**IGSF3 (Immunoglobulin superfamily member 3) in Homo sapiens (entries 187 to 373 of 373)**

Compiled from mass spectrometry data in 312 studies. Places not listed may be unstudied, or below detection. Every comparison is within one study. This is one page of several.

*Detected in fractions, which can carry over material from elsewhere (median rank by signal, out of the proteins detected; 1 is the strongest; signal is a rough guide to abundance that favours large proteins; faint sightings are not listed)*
COLO 205 cells, extracellular vesicles [#360 of 2100 (1 study)]
HCT116 cells, extracellular vesicles [#340 of 1800 (1 study)]
RS4;11 cells, cell surface [#410 of 2600 (1 study)]
IMR-5 cells, plasma membrane [#540 of 4500 (1 study)]
Kelly cells, plasma membrane [#490 of 3400 (1 study)]
SK-N-BE(2)-C cells, plasma membrane [#590 of 4900 (1 study)]
A549 cells, early endosomes (Homo sapiens with Influenza A virus) [#730 of 7400 (1 study)]
ARH-77 cells, cell surface [#470 of 2500 (1 study)]
C91/PL cells, virions (Homo sapiens with Human T-lymphotropic virus 1) [#430 of 2100 (1 study)]
NBL-S cells, plasma membrane [#700 of 4800 (1 study)]
AGS cells, extracellular vesicles [#380 of 1400 (1 study)]
NGP cells, plasma membrane [#780 of 5500 (1 study)]
OMM2.5 cells, extracellular vesicles [#420 of 1600 (1 study)]
SK-BR-3 cells, membranes [#540 of 2500 (1 study)]
KOPN-8 cells, cell surface [#510 of 2100 (1 study)]
Ewing sarcoma xenograft tumors, plasma membrane (Homo sapiens with Mus musculus) [#470 of 1800 (1 study)]
A549 cells, late endosomes (Homo sapiens with Influenza A virus) [#950 of 7200 (1 study)]
fetal cortex cerebroids, cellular CHAPS-soluble fraction [#580 of 2700 (1 study)]
neuroblastoma xenograft, plasma membrane [#740 of 4300 (1 study)]
SH-SY5Y cells, plasma membrane [#770 of 4600 (1 study)]
NB-EBC1 cells, plasma membrane [#800 of 5000 (1 study)]
BEL-1 cells, cell surface [#560 of 2300 (1 study)]
NLF cells, plasma membrane [#760 of 4300 (1 study)]
AGS cells, extracellular vesicles (Homo sapiens with Helicobacter pylori) [#470 of 1600 (1 study)]
HT-29 cells, extracellular vesicles [#580 of 2300 (1 study)]
SUP-B15 cells, cell surface [#590 of 2300 (1 study)]
MDA-MB-468 cells, culture medium [#670 of 2400 (1 study)]
fetal cortex cerebroids, soluble ECM fraction [#720 of 2800 (1 study)]
glioblastoma cells, mitochondria-associated membranes [#1300 of 7500 (1 study)]

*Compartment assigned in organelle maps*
plasma membrane [U2OS cells, HCC827 cells, HEK293 cells, iNeurons, CFBE41o- cells, A549 cells]

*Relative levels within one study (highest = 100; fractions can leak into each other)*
biliary tract cancer cell lines 100, endometrium cancer cell lines 56, upper aerodigestive tract cancer cell lines 55, breast cancer cell lines 44, down to pleura cancer cell lines 13
BT-20 cells 100, MCF7 cells 80, T47D cells 73, HCC1143 cells 62, down to CAL-51 cells 39
HT-29 cells 100, induced pluripotent stem cells 34, RKO cells 22
embryoid bodies 100, foreskin fibroblasts 45, embryonic stem cells 30
REH cells cell surface 100, SEM cells cell surface 59, EBV B lymphoblastoid cells cell surface 28, RS4;11 cells cell surface 8, down to BV-173 cells cell surface 1
697 cells 100, COG-LL-319h cells 90, COG-LL-402h cells 88, REH cells 88, down to COG-LL-394h cells 18
MCF7 cells extracellular vesicles 100, ZR-75 cells extracellular vesicles 43, MDA-MB-453 cells extracellular vesicles 41, MDA-MB-231 cells extracellular vesicles 17
COR-L24 cells 100, KYSE-270 cells 49, SU.86.86 cells 3
cerebellar white matter 100, subplate 70, striatum 65, cerebral cortex 64, down to medial ganglionic eminence 34
SK-BR-3 cells membranes 100, Caco-2 cells membranes 29, PNT2 cells membranes 21
CAL-33 cells 100, HEK293T cells 34, SK-N-AS cells 26, Jurkat cells 14
HCT116 cells 100, U2OS cells 85, HEK293T cells 71, RPE1 cells 7
MCF7 cells 100, A431 cells 60, SK-MEL-2 cells 24, LPS141 cells 20, down to SK-MEL-147 cells 10
fractions of MDA-MB-231 cells: small extracellular vesicles 100, large extracellular vesicles 87, motile vesicles 47, blebbisomes 26

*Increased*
human A375 melanoma cells | A922500 (DGAT1 inhibitor, 72 h) vs untreated | 2x (n=3)
human A431 epidermoid carcinoma cells | gefitinib (48 h) vs untreated, both with control siRNA | 1.4x (n=3)
surgically resected breast tissue from patients with triple-negative breast cancer | triple-negative breast tumor vs matched adjacent non-tumor tissue | 1.9x (n=9)
human cerebral organoids derived from stem cells | day 43 vs day 0 of differentiation | 1.6x (n=4)
human cerebral organoids derived from stem cells | day 70 vs day 0 of differentiation | 2.4x (n=4)
human cerebral organoids derived from stem cells | day 120 vs day 0 of differentiation | 2.4x (n=4)
primary chronic lymphocytic leukemia B cells from peripheral blood of patients, cultured ex vivo | 24 h after BCR stimulation vs before stimulation | quantified only in 24 h (n=6)
10-week cortical organoids differentiated from human induced pluripotent stem cells vs human induced pluripotent stem cells (UCLiOO017-A-1 line) | cortical organoids (IDMA medium) vs undifferentiated iPSCs | 73x (n=3)
10-week cortical organoids differentiated from human induced pluripotent stem cells vs human induced pluripotent stem cells (UCLiOO017-A-1 line) | cortical organoids (BrainPhys medium) vs undifferentiated iPSCs | 51x (n=3)
cultured human cells (FamC set) | Torin plus CK2 inhibitor vs Torin alone | 1.4x (n=4)
human neural stem cells differentiated in culture for 14 days vs human neural stem cells in culture | 14 days of differentiation (PBS) vs undifferentiated | 3.3x (n=3)
embryoid bodies differentiated from human hi12 iPSCs vs human hi12 induced pluripotent stem cells | embryoid bodies vs iPSCs | 1.5x (n=3)
embryoid bodies differentiated from human HS980 embryonic stem cells vs human HS980 embryonic stem cells | embryoid body differentiation vs undifferentiated stem cells | 3.2x (n=3)
human Hap1 cells | chloroquine vs untreated | 1.7x (n=2)
human HEK293 cells | AOX expression in COX6B1 knockout vs COX6B1 knockout | 1.6x (n=3)
human HEK293T cells | chronic heat stress 39 °C for 4 days vs 37 °C, wild type | 1.7x (n=3)
human HT-29 colorectal adenocarcinoma cells | 25 µM mitragynine (24 h) vs DMSO vehicle | 1.5x (n=5)
human HT-29 colorectal adenocarcinoma cells | 50 µM mitragynine (24 h) vs DMSO vehicle | 2.2x (n=5)
human Huh7 hepatoma cells | 10 mM FAC vs untreated | 2x (n=4)
human Huh7 hepatoma cells | 10 mM FAC with copper vs untreated | 1.9x (n=4)
induced hepatocytes differentiated from human iPSCs in culture vs human induced pluripotent stem cells | induced hepatocytes vs iPSCs, both control | 3.2x (n=5)
human hiPSC-derived Ngn2-induced neurons vs human hiPSCs | Ngn2-induced neurons (18 days) vs hiPSCs | 12x (n=2)
H9 human embryonic stem cells differentiating into induced neurons by NGN2 induction | day 1 vs day 0 of neuronal differentiation | 1.5x (n=2)
H9 human embryonic stem cells differentiating into induced neurons by NGN2 induction | day 2 vs day 0 of neuronal differentiation | 3.2x (n=2)
H9 human embryonic stem cells differentiating into induced neurons by NGN2 induction | day 4 vs day 0 of neuronal differentiation | 1.9x (n=2)
H9 human embryonic stem cells differentiating into induced neurons by NGN2 induction | day 6 vs day 0 of neuronal differentiation | 2.4x (n=2); this study has 3 more such comparisons
human iPSC-derived NGN2-induced glial-free excitatory neurons (igNeurons) differentiated from iPSCs | 9 days of differentiation vs undifferentiated iPSCs | 12x (n=3)
human iPSC-derived NGN2-induced glial-free excitatory neurons (igNeurons) differentiated from iPSCs | day 40 neurons vs undifferentiated iPSCs | 14x (n=3)
human iPSC-derived cells carrying doxycycline-inducible NGN2, cultured feeder-free | day 7 of neuronal induction vs undifferentiated iPSCs | 6.9x (n=3)
human iPSC-derived cells carrying doxycycline-inducible NGN2, cultured feeder-free | day 14 of neuronal induction vs undifferentiated iPSCs | 8.5x (n=3)
human induced pluripotent stem cells differentiated into keratinocytes in culture | day 17 of differentiation vs day 0 | 1.7x (n=5)
human KOLF2.1J iPSCs differentiated into neurons in culture | day 3 of neuronal differentiation vs undifferentiated iPSCs | 4.8x (n=5)
human KOLF2.1J iPSCs differentiated into neurons in culture | day 7 of neuronal differentiation vs undifferentiated iPSCs | 13x (n=5)
human KOLF2.1J iPSCs differentiated into neurons in culture | day 10 of neuronal differentiation vs undifferentiated iPSCs | 11x (n=5)
human KOLF2.1J iPSCs differentiated into neurons in culture | day 14 of neuronal differentiation vs undifferentiated iPSCs | 11x (n=5); this study has 2 more such comparisons
human NGN3-inducible iPSC-derived neurons (NGN3m line) differentiated in culture | day 5 vs day 0 of doxycycline-induced NGN3 differentiation | quantified only in Day 5 (n=3)
human NGN3-inducible iPSC-derived neurons (NGN3m line) differentiated in culture | day 5 vs day 3 of doxycycline-induced NGN3 differentiation | 3.2x (n=3)
human Ff-I01 iPSCs differentiated into hepatocyte-like cells in 2D culture | day 9 of differentiation vs day 0 iPSCs | 2.1x (n=3)
human Ff-I01 iPSCs differentiated into hepatocyte-like cells in 2D culture | day 11 of differentiation vs day 0 iPSCs | 2.4x (n=3)
human Ff-I01 iPSCs differentiated into hepatocyte-like cells in 2D culture | day 13 of differentiation vs day 0 iPSCs | 2.4x (n=3)
human Ff-I01 iPSCs differentiated into hepatocyte-like cells in 2D culture | day 17 of differentiation vs day 0 iPSCs | 3x (n=2)
human Ff-I01 iPSCs differentiated into hepatocyte-like cells in 2D culture | day 21 of differentiation vs day 0 iPSCs | 1.8x (n=3)
human K029A melanoma cells | pitavastatin (24 h) vs DMSO, in BRAF-inhibitor resistant cells | 1.7x (n=3)
chronically BRAF-inhibitor adapted human K029A melanoma cells | pitavastatin (24 h) vs DMSO, in LacZ-expressing cells | 1.6x (n=3)
lysosomes isolated by Lyso-IP from human K562 CRISPRi cells (total lysosomal extract) | ATP6V1E1 knockdown vs non-targeting control | 3.1x (n=3)
human LUHMES cells differentiated towards neurons in culture | day 15 of differentiation vs day 0, wild type | quantified only in WT day 15 (n=3)
early-stage non-small cell lung cancer tumours | squamous cell carcinoma vs adenocarcinoma | 1.5x (n=32)
human MCF7 breast cancer cells | long-term estrogen-deprived (LTED) vs parental, both serum-starved and unstimulated | 4.4x (n=3)
human MCF7 breast cancer cells | tamoxifen-resistant (TAMR) vs parental, both serum-starved and unstimulated | 2.3x (n=3)
human MCF7 breast cancer cells | long-term estrogen-deprived (LTED) cells in their own estrogen-free medium vs parental cells in normal medium | 2.8x (n=3)
human MCF7 breast cancer cells | tamoxifen-resistant (TAMR) cells with 4-hydroxytamoxifen vs parental cells in normal medium | 2.9x (n=3)
human MCF7 breast cancer cells | long-term estrogen deprivation vs parental regular medium | 3.4x (n=3)
human NB1 neuroblastoma cells | ALKAL2 with lorlatinib vs ALKAL2 alone, 24 h | 1.3x (n=2)
hSYN1::dTomato-positive cells FACS-sorted from telencephalic organoids grown from human H9 dual reporter stem cells | day 120 vs day 40 in hSYN1::dTomato+ neurons | 1.9x (n=3)
human OCI-Ly18 diffuse large B cell lymphoma cells | EZH2 inhibitor vs DMSO | 5.3x (n=4)
human OCI-Ly18 diffuse large B cell lymphoma cells | DOT1L inhibitor plus EZH2 inhibitor vs DMSO | 2.2x (n=4)
human PANC-1 pancreatic cancer cells | RMC-7977 (168 h) vs DMSO | 1.5x (n=3)
human ReNcell neural stem cells differentiated into neurons | day 3 vs day 0 of neuronal induction, 2D culture | 2x (n=2)
human ReNcell neural stem cells differentiated into neurons | day 3 vs day 0 of neuronal induction, 3D culture | 1.7x (n=2)
human ReNcell neural stem cells differentiated into neurons | day 8 vs day 0 of neuronal induction, 3D culture | 2.1x (n=2)
human ReNcell neural stem cells differentiated into neurons | day 18 vs day 0 of neuronal induction, 3D culture | 2.6x (n=2)
human SH-SY5Y neuroblastoma cells | retinoic acid in 10% FBS for 6 days vs undifferentiated | 2.1x (n=3)
human SH-SY5Y neuroblastoma cells | retinoic acid in 3% FBS for 6 days vs undifferentiated | 1.6x (n=3)
human SU-DHL-6 diffuse large B cell lymphoma cells | DOT1L inhibitor plus EZH2 inhibitor vs DMSO | 2x (n=4)
human SW1222 colorectal cancer cells | hypoxia vs normoxia, both at pH 6.4 | 4.2x (n=3)
human SW1222 colorectal cancer cells | acidic pH 6.4 vs pH 7.4, both in hypoxia | 3.1x (n=3)
intact dorsal forebrain-enriched telencephalic organoids grown from human H9 embryonic stem cells | day 60 vs day 40 | 1.6x (n=3)
human naive pluripotent stem cells differentiated in 2D culture toward trophectoderm | 2% DMSO vs N2B27 medium without DMSO | 1.6x

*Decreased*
human 22Rv1 prostate cancer cells vs human RWPE-1 benign prostate epithelial cells | 22Rv1 prostate cancer cells vs benign RWPE-1 cells, both in MEM | quantified only in RWPE-1 MEM (n=3)
human A549 lung adenocarcinoma cells | bleomycin (60 ug/mL, 72 h) vs DMSO control | 1.5x (n=5)
human A549 lung adenocarcinoma cells | dexamethasone (1 µM, 48 h) vs untreated | 2x (n=4)
human A549 cells | influenza A virus infection (18 h) vs mock | 1.6x (n=3)
extracellular vesicles isolated from human amniotic fluid | term vs second trimester gestation | 2.8x (n=6)
primary normal human bronchial epithelial cells (NHBE) grown in culture | SARS-CoV infection vs mock, both vehicle-treated | 1.5x (n=6)
primary normal human bronchial epithelial cells (NHBE) grown in culture | SARS-CoV-2 infection vs mock, both vehicle-treated | 1.7x (n=6)
engineered cardiac microtissues from human embryonic stem cell-derived cardiomyocytes and fibroblasts | hESC-macrophage engraftment vs no macrophages, day 3 | 1.9x (n=7)
cultured human cells | covalent PIN1 inhibitor CL41 vs DMSO | 1.3x (n=2)
human HCT116 colorectal cancer cells | BRG1 knockout after 8 months vs early time point | 1.4x (n=2)
human HEK293 wild-type cells | hypoxia (1% O2, 1 week) vs normoxia (21% O2) | 1.8x (n=3)
human HEK293T cells | miR-34a vs negative control siRNA | 1.4x (n=5)
human HEK293T cells | abasic-modified miR-34a vs negative control siRNA | 1.4x (n=5)
hepatic progenitor cells (day 9 of differentiation) derived from human embryonic stem cells | HNF4A DNA-binding domain deletion vs wild type, at day 9 | 3.8x (n=4)
hepatic progenitor cells (day 9 of differentiation) derived from human embryonic stem cells | HNF4A SUMO consensus motif mutant (K365R, D367A) vs wild type, at day 9 | 2.9x (n=4)
immature hepatocytes (day 16 of differentiation) derived from human embryonic stem cells | HNF4A DNA-binding domain deletion vs wild type, at day 16 | 4.9x (n=4)
human HT-1080 cells | NCGC-6782 (1 µM, 24 h) vs DMSO | 2x (n=4)
human Huh7.5 hepatoma cells transduced with lentivirus | dengue virus 2 infection vs mock, in empty-vector control cells | 4.5x (n=5)
small extracellular vesicles from the supernatant of human iPSC-derived astrocytes | TNFα and IL-1β stimulation (14 days) vs unstimulated | 1.6x (n=5)
human K029A melanoma cells | chronic BRAF-inhibitor resistant vs parental, both DMSO-treated | 4.5x (n=3)
human K029A melanoma cells | pitavastatin plus GGPP vs pitavastatin alone, in BRAF-inhibitor resistant cells | 1.6x (n=3)
human LM3 hepatocellular carcinoma cells | MALAT1 knockdown vs negative control | 1.7x (n=3)
human LNCaP prostate cancer cells vs human RWPE-1 benign prostate epithelial cells | LNCaP prostate cancer cells vs benign RWPE-1 cells, both in MEM | 19x (n=3)
human MCF-7 breast cancer cells | FGF2 (24 h) vs control | 2.3x (n=3)
human MCF-7 breast cancer cells | FGF4 (24 h) vs control | 2.6x (n=3)
human MHH-ES-1 Ewing sarcoma cells with doxycycline-inducible EWSR1-FLI1 shRNA | doxycycline-induced EWSR1-FLI1 knockdown vs untreated | 2.4x (n=3)
human NB1 neuroblastoma cells | ALKAL2 (24 h) vs untreated | 1.3x (n=2)
human OE33 oesophageal adenocarcinoma cells | radioresistant OE33R vs parental radiosensitive OE33P | 1.7x (n=4)
pancreatic cells differentiated in vitro from human embryonic stem cell line HUES8 | day 59 duct-like organoids vs day 13 pancreatic progenitors | 1.4x (n=3)
human PC3 prostate cancer cells vs human RWPE-1 benign prostate epithelial cells | PC3 prostate cancer cells vs benign RWPE-1 cells, both in MEM | quantified only in RWPE-1 MEM (n=3)
human induced pluripotent stem cell-derived retinal pigment epithelium monolayers | 12 h after enzymatic dissociation vs undissociated monolayer | 2.1x (n=3)
human induced pluripotent stem cell-derived retinal pigment epithelium monolayers | 48 h after enzymatic dissociation vs undissociated monolayer | 1.5x (n=3)
human RH-1 Ewing sarcoma cells with doxycycline-inducible EWSR1-FLI1 shRNA | doxycycline-induced EWSR1-FLI1 knockdown vs untreated | 2x (n=3)
human SK-N-BE2 neuroblastoma cells | VZV infection (48 h) vs uninfected | 2.2x (n=12)
human SK-N-BE2 neuroblastoma cells | VZV infection (22 h) vs uninfected | 1.8x (n=4)
human SK-N-BE2 neuroblastoma cells | VZV infection (30 h) vs uninfected | 1.5x (n=4)
human TC-32 Ewing sarcoma cells with doxycycline-inducible EWSR1-FLI1 shRNA | doxycycline-induced EWSR1-FLI1 knockdown vs untreated | 2.2x (n=3)
human U251 glioblastoma cells under continuous temozolomide treatment | temozolomide for 21 days vs untreated | 1.6x (n=5)

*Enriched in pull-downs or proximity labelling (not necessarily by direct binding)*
PhastID proximity-labeling streptavidin pull-downs from human A549 cells | wild-type KRAS PhastID pull-down vs no-bait control | 87x (n=3)
PhastID proximity-labeling streptavidin pull-downs from human A549 cells | KRAS G12C PhastID pull-down vs no-bait control | 240x (n=3)
PhastID proximity-labeling streptavidin pull-downs from human A549 cells | KRAS G12D PhastID pull-down vs no-bait control | 150x (n=3)
PhastID proximity-labeling streptavidin pull-downs from human A549 cells | KRAS G12V PhastID pull-down vs no-bait control | 39x (n=3)
streptavidin pull-downs of biotinylated proteins from CD9-knockout human A549 lung epithelial cells | CD9-TurboID vs cytosolic TurboID, 30 min biotin | quantified only in CD9 uninfected 30 min (n=3)
streptavidin pull-downs of biotinylated proteins from CD9-knockout human A549 lung epithelial cells | CD9-TurboID vs cytosolic TurboID, 60 min biotin | quantified only in CD9 uninfected 60 min (n=3)
streptavidin pull-downs of biotinylated proteins from CD9-knockout human A549 lung epithelial cells | CD9-TurboID vs cytosolic TurboID, 240 min biotin | quantified only in CD9 uninfected 240 min (n=3)
streptavidin pull-downs from sucrose-gradient fractions of human cells expressing MyrPalm-BirA* | biotin vs no biotin in MyrPalm-BirA* cells | quantified only in MyrPalm plus biotin (n=3)
streptavidin pull-downs from sucrose-gradient fractions of human cells expressing MyrPalm-BirA* vs streptavidin pull-downs from sucrose-gradient fractions of human cells expressing BirA* | MyrPalm-BirA* with biotin vs non-targeted BirA* | quantified only in MyrPalm plus biotin (n=2)
avidin pull-downs from cultured human epithelial cells surface-labelled on ice | furan-biotin BF with NBS oxidation vs DMSO only | quantified only in BF + NBS (n=3)
avidin pull-downs from cultured human epithelial cells surface-labelled on ice | furan-biotin BF6 with NBS oxidation vs DMSO only | quantified only in BF6 + NBS (n=3)
BirA*-FLAG bait BioID streptavidin pull-downs from human Flp-In T-REx 293 cells | Kir2.1 wild-type BioID vs transmembrane control BioID | quantified only in Kir2.1 WT (n=3)
streptavidin pull-downs of biotinylated proteins from human HEK293 cells | TurboID-CFTR WT pull-down vs non-transfected cells | quantified only in TurboID-CFTR WT (n=4)
streptavidin pull-downs of biotinylated proteins from human Flp-In T-REx 293 cells expressing TurboID fusions | TurboID-TMEM192 vs cytosolic TurboID-NES, both after starvation and replenishment | quantified only in TMEM192 replenished (n=3)
cell surface of human 293T cells | biotinylated glycoproteins vs non-biotinylated background, parental cells | 140x (n=4)
cell surface of human 293T cells | biotinylated glycoproteins vs non-biotinylated background, TECPR2 mutant cells | 540x (n=4)
streptavidin pull-downs from human HEK293T cells | miniTurbo-CSNK1G3 (30 min biotin) vs miniTurbo-V5 alone (60 min biotin) | quantified only in CK1γ3 bait (n=3)
anti-FLAG pull-downs from mitochondria of human HEK293T cells | TOMM22-FLAG pull-down vs empty vector pull-down, both after tBu-PhoX crosslinking | quantified only in TOMM22-FLAG crosslinked (n=5)
streptavidin pull-downs of cell-surface proximity-labelled human MEL562 melanoma cells | TLR7 probe vs IgG control | 27x (n=3)
streptavidin pull-downs of newly synthesized extracellular matrix proteins from human NCI-H358 lung carcinoma cell tumoroids | Ac4GalNAz-labelled pull-down vs vehicle (DMSO) pull-down | 2.4x (n=4)
streptavidin pull-downs from patient-derived glioblastoma culture U3047MG | endocytosed biotinylated capture vs control capture, hypoxia | quantified only in Endocytosed hypoxia (n=3)

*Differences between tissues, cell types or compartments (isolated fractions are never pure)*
conditioned medium of human DiFi colorectal cancer cells grown in a 3D hollow-fiber bioreactor | heavy EVs vs small EVs | quantified only in Small EVs (n=4)
Homo sapiens | foreskin fibroblasts vs HS980 embryonic stem cells | 1.4x higher (n=3)
human HEK293T cells expressing cleavable epitope-tagged SEC61b | microsomes vs cell lysate | 1.6x higher (n=3)
Homo sapiens | HT-29 cells vs iPSCs | 2.8x higher (n=3)
Homo sapiens iPSC-derived cortical neurons | neurites vs somata, wild-type ZNF804A | 1.6x higher (n=5)
extracellular vesicles from conditioned medium of human Jurkat cells | 30,000 g pellet vs 10,000 g pellet | 5x higher (n=3)
extracellular vesicles from conditioned medium of human Jurkat cells | 100,000 g pellet vs 10,000 g pellet | 9.2x higher (n=3)
Homo sapiens extracellular vesicles | MDA-MB-231 exosomes vs MCF7 exosomes | 4.8x lower (n=4)
extracellular vesicles from human MDA-MB-231 breast cancer cells | MoVes vs small EVs | 2.1x lower (n=3)
Homo sapiens extracellular vesicles | MDA-MB-453 exosomes vs MCF7 exosomes | 1.9x lower (n=4)
human neural stem cells | nucleus vs cytosol | 1.8x higher (n=4)
Homo sapiens | hSYN1::dTomato+ neurons vs SOX2::EGFP+ progenitors at day 60 | 1.6x higher (n=3)
Homo sapiens | hSYN1::dTomato+ neurons vs SOX2::EGFP+ progenitors at day 90 | 1.7x higher (n=3)
Homo sapiens | hSYN1::dTomato+ neurons vs SOX2::EGFP+ progenitors at day 120 | 2.4x higher (n=3)

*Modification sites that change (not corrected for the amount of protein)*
S1177 phosphorylation (O75054): human MCF-7 breast cancer cells | FGF4 (1 h) vs untreated | 2.7x higher (n=3)
T1179 phosphorylation (O75054): human DLD-1 cells | 10% serum (10 min) vs untreated | 31x lower (n=4)